== Hsd17b8, (3R)-3-hydroxyacyl-CoA dehydrogenase in Rattus norvegicus ==

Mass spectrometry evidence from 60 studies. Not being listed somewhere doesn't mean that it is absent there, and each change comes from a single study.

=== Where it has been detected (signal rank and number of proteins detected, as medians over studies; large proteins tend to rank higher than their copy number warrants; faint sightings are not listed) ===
kidney tubules  rank 510 of 5900 (1 study)
glomerulus  rank 640 of 6200 (1 study)
left ventricle  rank 650 of 5400 (1 study)
right ventricle  rank 650 of 3200 (2 studies, 640 to 660)
spermatocytes  rank 770 of 4300 (1 study)
spermatids  rank 820 of 4200 (1 study)
right atrium  rank 1100 of 5700 (1 study)
atrial cardiomyocytes  rank 950 of 4400 (1 study)
liver  rank 830 of 3300 (12 studies, middle half 720 to 1100)
left atrium  rank 1100 of 5600 (1 study)
heart  rank 1000 of 4200 (9 studies, middle half 850 to 1100)
kidney  rank 1200 of 4000 (6 studies, 740 to 1900)
skeletal muscle  rank 1100 of 3400 (1 study)
heart left ventricle  rank 1200 of 3300 (4 studies, 520 to 2100)
heart ventricle  rank 980 of 2100 (1 study)
muscle  rank 800 of 1400 (1 study)
testis  rank 1200 of 3000 (4 studies, 1000 to 1900)
Sertoli cells  rank 1500 of 4400 (1 study)
cerebellar white matter  rank 1700 of 4900 (1 study)
primary hepatocytes  rank 1200 of 2200 (1 study)
spinal cord  rank 2100 of 6200 (3 studies, 2000 to 4000)
cerebellum molecular layer  rank 2000 of 5100 (1 study)
PC12 cells  rank 1800 of 3900 (1 study)
NR8383 cells  rank 2300 of 6000 (1 study)
frontal cortex  rank 2300 of 5800 (2 studies, 2100 to 2500)
bone marrow mesenchymal stromal cells  rank 2600 of 7300 (1 study)
cardiomyocytes  rank 1900 of 3500 (2 studies, 920 to 2800)
lateral septum  rank 2000 of 3800 (1 study)
brain  rank 1800 of 2800 (3 studies, 1600 to 2600)
lung  rank 3100 of 7600 (2 studies, 2900 to 3300)
R28 cells  rank 2300 of 4200 (1 study)
trigeminal ganglion  rank 2800 of 4800 (1 study)
hippocampus  rank 3300 of 5200 (6 studies, 2300 to 4100)
neurointermediate lobe of pituitary  rank 3900 of 7400 (2 studies, 3300 to 4400)
heart primordium  rank 4300 of 7200 (1 study)
cultured neuronal cells  rank 4200 of 6300 (1 study)
INS-1E cells  rank 5700 of 10000 (1 study)
primitive heart tube  rank 4900 of 7100 (1 study)

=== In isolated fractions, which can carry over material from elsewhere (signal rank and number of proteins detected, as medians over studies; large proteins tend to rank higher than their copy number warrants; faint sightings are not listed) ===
frontal cortex, synaptosomes  rank 1700 of 6700 (1 study)

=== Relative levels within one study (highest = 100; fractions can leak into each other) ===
right ventricle 100, left ventricle 99, right atrium 50, left atrium 49
liver 100, heart 93, kidney 61, testis 38, down to lung 8
kidney 100, skeletal muscle 58, testis 54, lung 16
fractions of INS-1E cells: membranes 100, whole 37, nucleus 21

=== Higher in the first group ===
membrane-enriched fraction of rat L6 myoblast cell line differentiated into myotubes; 3 days of differentiation vs undifferentiated myoblasts: 2× (n=3)
membrane-enriched fraction of rat L6 myoblast cell line differentiated into myotubes; 7-day myotubes vs undifferentiated myoblasts: 4.2× (n=3)

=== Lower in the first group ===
angiotumoroids of primary rat breast tumor cells co-cultured with adipose-derived microvascular fragments in low-attachment culture vs spheroids of rat adipose-derived microvascular fragments grown in low-attachment culture; angiotumoroid (tumor cells plus microvascular fragments) vs microvascular fragment spheroid: 1.7× (n=4)

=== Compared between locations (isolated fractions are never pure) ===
Rattus norvegicus; brain vs liver: 2.4× lower (n=3)
Rattus norvegicus INS-1E cells; membrane fraction vs total lysate: 2.2× higher (n=3)
Rattus norvegicus; kidney vs lung: 6.7× higher (n=8, technical repeats)
heart tissue of rats; left atrium vs left ventricle: 2× lower (n=3)
Rattus norvegicus; liver vs brain: 5.3× higher (n=8, technical repeats)
Rattus norvegicus; lung vs kidney: 6.4× lower (n=4)
heart tissue of rats; right atrium vs right ventricle: 2× lower (n=3)
Rattus norvegicus; skeletal muscle vs heart: 3.9× lower (n=8, technical repeats)
Rattus norvegicus; leg muscle vs kidney: 1.6× lower (n=4)
Rattus norvegicus; testis vs kidney: 1.8× lower (n=4)